Daphnia magna APZ42_016990 (ABC transporter)

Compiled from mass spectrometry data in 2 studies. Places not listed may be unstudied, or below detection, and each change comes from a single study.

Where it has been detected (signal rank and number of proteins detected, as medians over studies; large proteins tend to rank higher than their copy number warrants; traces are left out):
gut [#740 of 5000 (1 study)]
whole organism [#1200 of 2300 (1 study)]
whole body [#1700 of 4400 (1 study)]